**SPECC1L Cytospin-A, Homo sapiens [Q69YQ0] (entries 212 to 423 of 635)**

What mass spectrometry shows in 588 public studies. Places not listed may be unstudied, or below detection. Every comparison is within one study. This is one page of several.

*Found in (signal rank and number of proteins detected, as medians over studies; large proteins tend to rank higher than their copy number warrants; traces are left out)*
- neural progenitor cells; rank 3000 of 7300 (3 studies, 2400 to 3700)
- placental villi (Homo sapiens with Zika virus); rank 2000 of 3200 (1 study)
- Caco-2 cells; rank 2900 of 6800 (3 studies, 1900 to 3000)
- PNT1A cells; rank 2600 of 5300 (1 study)
- medulloblastoma; rank 3100 of 7700 (2 studies, 3000 to 3300)
- Huh7 cells (Homo sapiens with SARS coronavirus); rank 2900 of 6500 (1 study)
- MD55A3 cells; rank 3100 of 7700 (1 study)
- anterior lens capsule; rank 2600 of 5500 (1 study)
- T24 cells; rank 3200 of 7700 (2 studies, 2100 to 4200)
- N/TERT keratinocytes; rank 2500 of 4700 (1 study)
- H1975 cells; rank 2000 of 3000 (1 study)
- PSN1 cells; rank 3400 of 8900 (1 study)
- A549 cells (Homo sapiens with Influenza B virus); rank 2600 of 5300 (1 study)
- A549 cells; rank 3100 of 7100 (18 studies, middle half 2300 to 4000)
- choroid plexus organoids; rank 2900 of 6300 (1 study)
- HUVEC-CS cells; rank 2800 of 5900 (1 study)
- colon cancer cells; rank 2800 of 6100 (1 study)
- CaOV3 cells; rank 2600 of 5000 (1 study)
- HEK293 cells; rank 3100 of 7100 (25 studies, middle half 2300 to 3500)
- kidney tubulointerstitium; rank 3000 of 6800 (1 study)
- adipose-derived stem cells; rank 2000 of 3100 (1 study)
- EA.hy926 cells; rank 3300 of 7900 (2 studies, 3100 to 3400)
- HepG2 cells; rank 3200 of 7700 (13 studies, middle half 2900 to 3700)
- Flp-In T-REx 293 cells; rank 3400 of 8300 (1 study)
- HEK293T cells; rank 3100 of 7000 (23 studies, middle half 2500 to 3700)
- H1792 cells; rank 2000 of 2900 (1 study)
- H4 cells; rank 2700 of 5100 (1 study)
- HK-2 cells; rank 2600 of 4600 (2 studies, 2500 to 2600)
- DAOY cells; rank 3200 of 7000 (1 study)
- SK-MEL-2 cells; rank 3100 of 6600 (1 study)
- H460 cells; rank 2100 of 3000 (1 study)
- germinal vesicle oocytes; rank 2900 of 6000 (1 study)
- A375 cells; rank 3200 of 7400 (6 studies, 1400 to 4800)
- LX-2 cells; rank 3200 of 7300 (2 studies, 3100 to 3300)
- gingival fibroblasts (Homo sapiens with Human alphaherpesvirus 1); rank 2700 of 5200 (1 study)
- pelvis bone marrow; rank 2800 of 5500 (1 study)
- SK-N-BE(2) cells; rank 3000 of 6000 (1 study)
- glioma stem cells; rank 3500 of 8500 (2 studies, 2500 to 4500)
- A1847 cells; rank 2500 of 4400 (1 study)
- Calu-3 cells; rank 3300 of 7400 (1 study)
- GP2d cells; rank 3200 of 6700 (1 study)
- iPSC-derived cardiomyocytes; rank 3100 of 6500 (3 studies, 2100 to 3400)
- SCC61 cells; rank 2200 of 3300 (1 study)
- A549-ACE2 cells; rank 2900 of 5700 (3 studies, 2200 to 3000)
- EGI-1 cells; rank 2900 of 5800 (1 study)
- prefrontal cortex; rank 3600 of 8500 (1 study)
- UM-UC-3 cells; rank 2800 of 5200 (1 study)
- Caco-2 cells (Homo sapiens with Severe acute respiratory syndrome coronavirus 2); rank 2800 of 5200 (3 studies)
- synovial membrane; rank 3200 of 7000 (1 study)
- SQ20B cells; rank 2200 of 3200 (1 study)
- pancreatic stellate cells; rank 2500 of 4200 (1 study)
- LPS141 cells; rank 3200 of 6600 (1 study)
- T47D cells; rank 2900 of 5600 (3 studies, 2400 to 3600)
- pericytes; rank 3200 of 6500 (1 study)
- HCT116 cells; rank 3200 of 6700 (15 studies, middle half 2400 to 3500)
- parietal cortex; rank 2400 of 3700 (1 study)
- brain microvascular endothelial cells; rank 2800 of 5100 (4 studies, 2400 to 3400)
- KM12L4a cells; rank 3000 of 5600 (1 study)
- MCF7 cells; rank 3300 of 6700 (14 studies, middle half 2600 to 3800)
- HCCLM3 cells; rank 3100 of 5800 (1 study)
- subcutaneous adipose tissue; rank 2500 of 3900 (2 studies, 1200 to 3900)
- granulosa cells; rank 2800 of 4600 (1 study)
- melanoma cells; rank 3500 of 7400 (1 study)
- mammary xenograft tumor (Homo sapiens with Mus musculus); rank 3700 of 8100 (1 study)
- DKFZ-BT40 cells; rank 3100 of 5600 (1 study)
- HT-29 cells; rank 3700 of 8300 (4 studies, 200 to 5500)
- 22Rv1 cells; rank 3300 of 6600 (2 studies, 2700 to 4000)
- monocyte-derived mature dendritic cells (Homo sapiens with Human alphaherpesvirus 2); rank 2500 of 3800 (1 study)
- KM12 cells; rank 3000 of 5500 (2 studies, 2200 to 3900)
- OECM-1 cells; rank 3400 of 6700 (1 study)
- BLM cells; rank 3600 of 7700 (1 study)
- hESC-derived organoids; rank 3500 of 7200 (1 study)
- colorectal cancer organoids; rank 3300 of 6300 (2 studies, 3100 to 3500)
- A431 cells; rank 3700 of 8000 (2 studies, 3000 to 4400)
- limbal epithelial stem cells; rank 2700 of 4100 (1 study)
- SiHa cells (Homo sapiens with Human papillomavirus type 16); rank 2600 of 3900 (1 study)
- brain organoids (Homo sapiens with Oropouche virus); rank 3000 of 5200 (1 study)
- VL-17A cells; rank 3300 of 6100 (1 study)
- MM.1S cells; rank 3500 of 6900 (4 studies, 1600 to 4000)
- placenta barrier model; rank 3600 of 7000 (1 study)
- liver spheroids; rank 3300 of 5900 (1 study)
- HEK293T cells (Homo sapiens with Severe acute respiratory syndrome coronavirus 2); rank 3100 of 5200 (1 study)
- RCC4 cells; rank 3400 of 6300 (1 study)
- NCI-H2030 cells; rank 3500 of 6500 (2 studies, 3300 to 3600)
- SK-OV-3 cells; rank 3000 of 4800 (3 studies, 1500 to 3200)
- OV81.2 cells; rank 3700 of 7200 (1 study)
- induced hepatocytes; rank 3300 of 5900 (1 study)
- telencephalic organoids; rank 3300 of 5900 (1 study)
- MCF10A cells; rank 3600 of 6800 (4 studies, 2300 to 4800)
- SK-MEL-147 cells; rank 3900 of 8000 (1 study)
- VCaP cells; rank 3700 of 7100 (1 study)
- LS1034 cells; rank 3900 of 7900 (1 study)
- cortical organoids; rank 3100 of 4900 (3 studies, 2800 to 3100)
- lung; rank 3300 of 5800 (5 studies, 1500 to 6000)
- transplanted colon organoids; rank 3000 of 4700 (1 study)
- retinal pigment epithelium; rank 3700 of 7100 (1 study)
- midbrain organoids; rank 3500 of 6300 (1 study)
- cerebral organoids; rank 3600 of 6500 (4 studies, 3300 to 3900)
- kidney; rank 3300 of 5400 (2 studies, 3000 to 3500)
- right atrium; rank 3200 of 5300 (1 study)
- SK-MEL-239 cells; rank 3000 of 4700 (1 study)
- DU145 cells; rank 3500 of 6200 (2 studies)
- PC-3 cells; rank 3900 of 7500 (4 studies, 3000 to 5600)
- NIH:OVCAR-3 cells; rank 3200 of 4900 (1 study)
- KURAMOCHI cells; rank 3300 of 5100 (1 study)
- DLD-1 cells; rank 4300 of 8900 (3 studies, 4200 to 4700)
- colon organoids; rank 3800 of 6800 (1 study)
- pancreatic cancer cells; rank 3900 of 7000 (2 studies, 3500 to 4200)
- differentiated neural progenitor cells; rank 3500 of 5900 (1 study)
- THP-1 cells; rank 3500 of 5700 (2 studies, 2800 to 4100)
- LNCaP cells; rank 3700 of 6300 (3 studies, 3200 to 5200)
- RD cells; rank 4100 of 7700 (2 studies, 3400 to 4700)
- A549 cells (Homo sapiens with Human adenovirus C serotype 5); rank 3500 of 5600 (1 study)
- HPAF-II cells; rank 3300 of 4900 (1 study)
- cultured cancer cells; rank 4300 of 8300 (1 study)
- SW620 cells; rank 3900 of 6800 (3 studies, 3100 to 4100)
- cultured adipocytes; rank 3700 of 6000 (1 study)
- low-grade serous ovarian carcinoma cell lines; rank 3500 of 5500 (1 study)
- SCaBER cells; rank 3500 of 5400 (1 study)
- NT2-D1 cells; rank 3400 of 5000 (1 study)
- gastric cancer cell lines; rank 4100 of 7500 (1 study)
- cervical squamous cell carcinoma cells; rank 3800 of 6300 (1 study)
- breast; rank 3700 of 5900 (1 study)
- HCT-15 cells; rank 3700 of 5900 (2 studies, 3500 to 3800)
- bone marrow plasma cells; rank 3700 of 5900 (1 study)
- prostate cancer cells; rank 4700 of 9600 (1 study)
- pluripotent stem cells; rank 3600 of 5600 (1 study)
- QBI-293 cells; rank 4000 of 7000 (1 study)
- K562 cells; rank 4200 of 7400 (8 studies, middle half 3400 to 4800)
- organotypic epidermis; rank 4000 of 6700 (1 study)
- T-ALL cells; rank 4200 of 7500 (1 study)
- LNCaP AI cells; rank 4000 of 6700 (1 study)
- sperm; rank 3500 of 5000 (1 study)
- PANC-1 cells; rank 4500 of 8200 (2 studies, 4100 to 4800)
- proximal tubular epithelial cells; rank 3900 of 6400 (1 study)
- pancreatic islets; rank 3600 of 5200 (2 studies, 2400 to 4800)
- OV231 cells; rank 4200 of 7200 (1 study)
- PEO1 cells; rank 4000 of 6300 (1 study)
- SW1463 cells; rank 4600 of 8600 (1 study)
- H1299 cells; rank 4400 of 7500 (2 studies, 4000 to 4700)
- A2780 cells; rank 4400 of 7600 (2 studies, 3800 to 5000)
- EBC-1 cells; rank 4300 of 7100 (1 study)
- BE(2)-C cells; rank 4400 of 7400 (1 study)
- RS4;11 cells; rank 3900 of 5800 (1 study)
- NB4 cells; rank 4000 of 6000 (1 study)
- Huh1 cells; rank 4000 of 5900 (2 studies, 2600 to 5400)
- brain; rank 4200 of 6300 (1 study)
- OPM-2 cells; rank 4800 of 8100 (1 study)
- liver; rank 4300 of 6600 (4 studies, 1800 to 5200)
- NALM-6 cells; rank 4800 of 8100 (1 study)
- OCI-AML2 cells; rank 4100 of 6100 (1 study)
- OCI-AML3 cells; rank 4100 of 6000 (1 study)
- H441 cells; rank 4700 of 7700 (2 studies, 4700 to 4800)
- colorectal tumor; rank 4900 of 8000 (2 studies, 4200 to 5500)
- colon goblet cells; rank 4500 of 6800 (1 study)
- cardiac organoids; rank 4400 of 6600 (1 study)
- U937 cells; rank 4700 of 7300 (1 study)
- Ramos cells; rank 4500 of 6600 (1 study)
- T-REx-293 cells; rank 5200 of 8900 (1 study)
- lymphoma cell lines; rank 5300 of 9100 (1 study)
- LP-1 cells; rank 5000 of 8100 (1 study)
- CD34+ hematopoietic stem/progenitor cells; rank 4700 of 7000 (1 study)
- thoracic aorta; rank 4700 of 6800 (1 study)
- KM12C cells; rank 4700 of 6800 (1 study)
- HEK293 Flp-In cells; rank 5300 of 8400 (1 study)
- skin organoid epidermis; rank 4800 of 7100 (1 study)
- prostate cancer organoids; rank 4900 of 7100 (1 study)
- ovarian tumor; rank 5200 of 7700 (2 studies, 4100 to 6200)
- Merkel cell carcinoma xenograft tumor (Homo sapiens with Mus musculus); rank 6100 of 11000 (1 study)
- pancreatic tumor; rank 5200 of 7600 (1 study)
- Flp-In 293 cells; rank 5300 of 7700 (1 study)

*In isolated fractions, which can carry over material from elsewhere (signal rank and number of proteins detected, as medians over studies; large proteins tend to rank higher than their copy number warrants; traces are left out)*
- RPE1 cells, chromatin; rank 310 of 4600 (1 study)
- Huh7 cells, nucleus; rank 340 of 4200 (1 study)
- fibroblasts, organelles (Homo sapiens with Murine respirovirus); rank 460 of 6700 (1 study)
- fibroblasts, nucleus; rank 460 of 6600 (1 study)
- fibroblasts, organelles; rank 500 of 6700 (1 study)
- fibroblasts, nucleus (Homo sapiens with Murine respirovirus); rank 540 of 6600 (1 study)
- ASC52telo cells, extracellular vesicles; rank 430 of 3700 (1 study)
- U2OS cells, microtubule-enriched residue; rank 590 of 2800 (1 study)
- HAP1 cells, nucleus; rank 600 of 2400 (1 study)
- fibroblasts, mitochondria; rank 610 of 2300 (1 study)
- HEK293 cells, chromatin; rank 910 of 4500 (1 study)
- iPSC-derived cardiac fibroblast matrix, decellularized extracellular matrix; rank 1100 of 5700 (1 study)
- HBEC34-KT cells, culture medium; rank 1100 of 5000 (1 study)
- fibroblasts, cytosol (Homo sapiens with Murine respirovirus); rank 1200 of 5900 (1 study)
- fibroblasts, cytosol; rank 1300 of 6100 (1 study)
- glioblastoma cells, mitochondria-associated membranes; rank 1600 of 7500 (1 study)
- HEK293T cells, microsomes; rank 1600 of 6400 (1 study)
- Huh7 cells, cytoplasm; rank 1500 of 5700 (1 study)

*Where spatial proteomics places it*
- nucleus (UniProt gives cytoplasm and cytoskeleton); NCI-H1568 cells, NCI-H1975 cells, NCI-H2009 cells, CFBE41o- cells
- nucleosol (UniProt gives cytoplasm and cytoskeleton); HCC827 cells, NCI-H322 cells

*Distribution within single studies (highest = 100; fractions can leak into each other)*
- HCC1143 cells 100, BT-20 cells 84, HCC1419 cells 73, CAL-51 cells 66, down to T47D cells 46
- hepatic stellate cells 100, liver sinusoidal endothelial cells 44
- induced pluripotent stem cells 100, RKO cells 49, HT-29 cells 32
- SK-MEL-3 cells 100, G-361 cells 60, SK-MEL-1 cells 56, RPMI-7951 cells 53, down to SH-4 cells 28
- CAL-33 cells 100, HEK293T cells 97, SK-N-AS cells 61, Jurkat cells 22
- U2OS cells 100, RPE1 cells 99, HEK293T cells 54, HCT116 cells 51
- PH5CH hepatocytes 100, Hep3B cells 90, Huh7 cells 71, SNU-182 cells 66, down to HuH-1 cells 17
- LPS141 cells 100, NCI-H1975 cells 88, SK-MEL-2 cells 77, NCI-H2030 cells 60, down to Jurkat cells 20
- SW1990 cells 100, HPAC cells 66, PANC-1 cells 27, Panc 10.05 cells 23, down to AsPC-1 cells 13
- U2OS cells 100, A549 cells 43, MCF7 cells 37, GAMG cells 31, down to Jurkat cells 5
- PH5CH cells 100, Hep3B cells 90, Huh7 cells 71, PH5CM-LTb1 cells 70, down to HuH-1 cells 17
- GIN31 cells 100, GIN8 cells 47, GIN28 cells 17
- GIN31 cells membranes 100, GIN8 cells membranes 76, GIN28 cells membranes 46, astrocytes membranes 27
- fractions of neural stem cells: nucleus 100, whole 35, cytosol 20
- MCF-12F cells mitochondria 100, MDA-MB-231 cells mitochondria 18, T47D cells mitochondria 9
- fractions of HEK293T cells: whole 100, microsomes 66, REEP5-positive ER membrane vesicles 48
- fractions of HEK293T cells: whole 100, microsomes 79, SEC61b-positive ER membrane vesicles 52

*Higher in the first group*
- SARS-CoV-2 infection (24 h) vs uninfected, in human A549-ACE2 cells: 1.5× (n=2)
- osteogenic induction for 14 days vs growth medium (day 0), control shRNA cells, in human ASC/TERT1 adipose-derived mesenchymal stem cells carrying a control shRNA vector: 1.6× (n=3)
- paraquat (100 µM, 24 h) vs untreated, in primary human brain microvascular endothelial cells: 18× (n=3)
- YRDC knockdown vs control knockdown, both in high threonine medium, in human GSC456 glioblastoma stem cells: 1.3× (n=4)